**Orc4 (Origin recognition complex subunit 4), Mus musculus**

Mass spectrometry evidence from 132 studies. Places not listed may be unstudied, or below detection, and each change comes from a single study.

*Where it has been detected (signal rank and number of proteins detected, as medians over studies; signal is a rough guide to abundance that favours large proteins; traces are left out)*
- retinal progenitor cells — no. 1600 of 4700 (1 study)
- ML-1 cells — no. 2000 of 7000 (1 study)
- embryonic stem cells — no. 2000 of 5000 (23 studies, middle half 1800 to 2600)
- spermatocytes — no. 2500 of 7000 (1 study)
- gastruloids — no. 2100 of 5000 (1 study)
- pluripotent stem cells — no. 2600 of 7000 (1 study)
- blood progenitor cells — no. 2800 of 8300 (1 study)
- spinal cord stem cell cultures — no. 2900 of 7700 (1 study)
- γδT17 cells — no. 2600 of 6100 (1 study)
- neural stem cells — no. 2600 of 6000 (2 studies, 1500 to 3700)
- somites — no. 3000 of 7500 (1 study)
- hepatoma cells — no. 3300 of 8600 (1 study)
- cancer-associated fibroblasts — no. 2700 of 5500 (1 study)
- embryo head — no. 3100 of 7400 (1 study)
- embryo — no. 2800 of 5700 (1 study)
- full-grown oocytes — no. 2400 of 4200 (1 study)
- Th2 cells — no. 3100 of 7200 (2 studies, 2500 to 3800)
- head — no. 2800 of 5800 (1 study)
- lung adenocarcinoma cells — no. 2800 of 5500 (1 study)
- CD8+ T cells — no. 3200 of 6800 (9 studies, middle half 2800 to 3900)
- spermatogonia — no. 3300 of 7300 (1 study)
- mIMCD-3 cells — no. 2800 of 5100 (2 studies, 2600 to 3100)
- anterior presomitic mesoderm — no. 3400 of 7500 (1 study)
- kidney medullary cells — no. 2700 of 4200 (1 study)
- Hepa 1-6 cells — no. 3600 of 7800 (1 study)
- activated CD4+ T cells — no. 2900 of 4800 (1 study)
- testis — no. 3900 of 8900 (2 studies, 3200 to 4700)
- cytotoxic T cells — no. 3400 of 6600 (5 studies, 2500 to 3500)
- posterior presomitic mesoderm — no. 3600 of 7400 (1 study)
- LLC cells — no. 3100 of 5500 (1 study)
- activated splenocytes — no. 3000 of 5000 (1 study)
- CGR8 cells — no. 3300 of 6000 (1 study)
- muscle stem cells — no. 3500 of 6900 (1 study)
- Ba/F3 cells — no. 3100 of 5300 (2 studies, 2900 to 3300)
- immortalized bone marrow-derived macrophages — no. 3100 of 5100 (1 study)
- C2C12 cells — no. 3700 of 7200 (1 study)
- activated B cells — no. 3900 of 7800 (2 studies, 3700 to 4000)
- primary myoblasts — no. 3400 of 6000 (1 study)
- T-cell blasts — no. 2800 of 4100 (1 study)
- B16-F10 cells — no. 3800 of 7400 (1 study)
- Hoxb8 progenitor cells — no. 3100 of 4800 (1 study)
- Neuro-2a cells — no. 3900 of 7200 (2 studies, 3400 to 4300)
- CD4+ T cells — no. 3900 of 7200 (4 studies, 3600 to 5000)
- preCFU-E bone marrow progenitors — no. 3100 of 4400 (1 study)
- BV-2 cells — no. 4000 of 7100 (2 studies, 3900 to 4100)
- immortalized macrophages — no. 3300 of 4900 (1 study)
- soleus muscle — no. 3300 of 4800 (1 study)
- embryonic fibroblasts — no. 4000 of 6900 (10 studies, middle half 3600 to 4200)
- hematopoietic progenitor cells — no. 3900 of 6600 (1 study)
- T cells — no. 4000 of 6800 (2 studies, 3900 to 4100)
- small cell lung cancer cells — no. 3700 of 5700 (1 study)
- NIH-3T3 cells — no. 4000 of 6800 (2 studies, 3800 to 4200)
- neocortex — no. 3500 of 5100 (1 study)
- round spermatids — no. 4100 of 7000 (1 study)
- B cells — no. 4300 of 7200 (2 studies, 3900 to 4600)
- AML cells — no. 3800 of 5600 (1 study)
- B16 cells — no. 3900 of 5600 (1 study)
- mini-oocytes — no. 4000 of 6000 (1 study)
- kidney — no. 4300 of 6800 (1 study)
- MutuDC cells — no. 4300 of 6400 (1 study)
- lymph node T cells — no. 4500 of 7000 (1 study)
- thymus — no. 4800 of 8000 (1 study)
- fibroblasts — no. 4300 of 6400 (2 studies, 3200 to 5400)
- IMG microglial cells — no. 5000 of 7700 (2 studies, 4900 to 5100)
- podocytes — no. 5000 of 7400 (1 study)
- visceral adipose tissue — no. 6000 of 8700 (1 study)
- cortical neurons — no. 6000 of 8600 (1 study)
- glomeruli — no. 6700 of 9700 (1 study)

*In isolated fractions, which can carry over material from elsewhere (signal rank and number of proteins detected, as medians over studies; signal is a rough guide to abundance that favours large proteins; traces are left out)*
- pluripotent stem cells, chromatin — no. 730 of 5600 (1 study)
- embryonic stem cells, mitotic chromosomes — no. 560 of 3100 (1 study)
- C2C12 cells, nucleus — no. 880 of 5800 (1 study)
- embryonic stem cells, nucleus — no. 940 of 5400 (2 studies, 650 to 1200)
- embryonic stem cells, nuclear extract — no. 770 of 3200 (2 studies, 690 to 850)
- embryonic stem cells, chromatin — no. 880 of 3900 (4 studies, 450 to 1300)
- epiblast stem cells, chromatin — no. 1100 of 4000 (1 study)
- early differentiated embryonic stem cells, chromatin — no. 1200 of 4200 (1 study)

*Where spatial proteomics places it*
- nuclear chromatin — E14TG2a cells
- chromatin — E14TG2a cells

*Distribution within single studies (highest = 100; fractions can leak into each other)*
- BV-2 cells 100, microglia 24, cultured microglia 7
- fractions of neural stem cells: nucleus 100, whole 50, cytosol 21

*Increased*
- LPS + IL-4 stimulation vs naive [primary B cells from mouse lymph nodes, activated in culture]: 3-fold (n=3)
- activated vs naive [primary B cells from mouse lymph nodes]: 1.8-fold (n=3)
- LPS and IL-4 (24 h) vs naive [CD19+ B cells sorted from lymph nodes of adult C57BL/6 mice]: 1.7-fold (n=3)
- TLR9 ligand added vs none, in wild-type B cells stimulated with anti-IgM and anti-CD40 [splenic CD23+ B cells from mice, purified and stimulated in vitro]: 1.3-fold (n=4)
- TLR9 ligand added vs none, in Rock1 knockout B cells stimulated with anti-IgM and anti-CD40 [splenic CD23+ B cells from mice, purified and stimulated in vitro]: 1.3-fold (n=4)
- anti-CD40 + IL-4 (40 h) vs naive [B cells purified from lymph nodes of adult C57BL/6 mice]: 4.5-fold (n=3)
- anti-IgM (40 h) vs naive [B cells purified from lymph nodes of adult C57BL/6 mice]: 2.5-fold (n=3)
- anti-IgM + anti-CD40 (40 h) vs naive [B cells purified from lymph nodes of adult C57BL/6 mice]: 3.3-fold (n=3)
- anti-IgM + anti-CD40 + IL-4 (40 h) vs naive [B cells purified from lymph nodes of adult C57BL/6 mice]: 4.9-fold (n=3)
- anti-IgM + IL-4 (40 h) vs naive [B cells purified from lymph nodes of adult C57BL/6 mice]: 6.7-fold (n=3)
- Ant2 knockout vs wild type [CD8 T cells from spleen of mice]: quantified only in Ant2 knockout (n=5)
- CD3/CD28 stimulation for 48 h vs not stimulated, Foxk1 knockout [CD8+ T cells from wild-type mice]: 1.9-fold (n=4)
- CYLD-deficient vs wild-type, day 4 of reprogramming [mouse embryonic fibroblasts and early iPSC colonies during reprogramming with Yamanaka factors]: 1.5-fold (n=3)
- LPS (6 h) vs untreated, in MARCKS knockout cells [immortalized mouse macrophages with CRISPR MARCKS knockout]: 2-fold (n=3)
- LPS (24 h) vs untreated, in MARCKS knockout cells [immortalized mouse macrophages with CRISPR MARCKS knockout]: 1.9-fold (n=3)
- CCl4 vs olive oil control [liver of male C57BL/6 mice]: 1.5-fold (n=3)
- hepatocyte-specific Atg7 knockout vs control [cytoplasmic fraction of livers from 3-month-old C57BL/6 mice]: 4.6-fold
- postnatal day 15 vs day 10 [oocytes isolated from mouse ovaries]: 1.9-fold (n=6)

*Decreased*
- MYCi361 vs untreated, both activated [primary B cells from mouse lymph nodes]: 1.5-fold (n=3)
- C. rodentium-attached vs non-attached cells, wild-type infection at 6 dpi [EpCAM+ colonic epithelial cells sorted from distal colon of C57BL/6 mice]: 1.5-fold (n=3)
- treated vs untreated [distal colon of mice]: 1.7-fold (n=8)
- NPLC0393 vs no NPLC0393, both with CCl4 [liver of male C57BL/6 mice]: 1.5-fold (n=3)
- IL-4 vs untreated [cultured primary mouse mast cells]: 2.9-fold (n=4)
- IgE and IL-4 vs untreated [cultured primary mouse mast cells]: 7.1-fold (n=4)
- IgE and IL-33 vs untreated [cultured primary mouse mast cells]: 2.6-fold (n=4)
- IL-4 and IL-33 vs untreated [cultured primary mouse mast cells]: 3.5-fold (n=4)
- IgE, IL-4 and IL-33 vs untreated [cultured primary mouse mast cells]: 3.9-fold (n=4)
- 4F mini-oocytes (day 21) vs in vivo fully grown oocytes [oocyte-like cells (mini-oocytes) induced in culture from mouse embryonic stem cells vs fully grown oocytes collected from ovaries of mice]: 2.8-fold (n=3)
- 8F mini-oocytes (day 21) vs in vivo fully grown oocytes [oocyte-like cells (mini-oocytes) induced in culture from mouse embryonic stem cells vs fully grown oocytes collected from ovaries of mice]: 2.4-fold (n=3)
- E15.5 vs E14 [neocortex lysate of CD-1 mice]: 1.7-fold (n=3)
- postnatal day 5 vs day 2 [oocytes isolated from mouse ovaries]: 2-fold (n=6)
- zygotene vs leptotene spermatocytes [sorted male germ cells from mouse testis]: 2.6-fold (n=3)
- 4 weeks vs 1 week of age [spleen of C57BL/6J mice]: 1.6-fold (n=10)
- 8 weeks vs 4 weeks of age [spleen of C57BL/6J mice]: 1.5-fold (n=10)

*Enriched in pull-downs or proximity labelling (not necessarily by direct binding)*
- HA-IKZF1 wild-type pull-down vs control cells pull-down [anti-HA pull-downs from mouse B3 pre-B cells]: 33-fold (n=3)
- Klf2 pull-down vs control pull-down [nuclear extracts of mouse embryonic stem cells incubated with beads]: 2.2-fold (n=2, technical repeats)
- flow-sorted mitotic chromosomes vs mitotic lysate pellet [mitotic lysate pellet of metaphase-arrested mouse E14Tg2a embryonic stem cells]: 5.2-fold (n=3)
- H3K9me3-targeted ProtA-Turbo vs IgG-targeted control, in Suv39h wild-type cells [streptavidin pull-downs after antibody-targeted ProtA-Turbo biotinylation in mouse embryonic stem cells]: 3.6-fold (n=2)
- H3K9me3-targeted ProtA-Turbo vs IgG-targeted control, in Suv39h1/2 double knockout cells [streptavidin pull-downs after antibody-targeted ProtA-Turbo biotinylation in mouse embryonic stem cells]: 2.2-fold (n=3)

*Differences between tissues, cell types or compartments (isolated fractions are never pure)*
- nuclear extract vs cytosolic fraction [fractions of E14 mouse embryonic stem cells]: quantified only in Nuclear extract (n=2)
- nucleus vs whole cell input [mouse neural stem cells]: 2-fold higher (n=4)
- nucleus vs cytosol [mouse neural stem cells]: 4.8-fold higher (n=4)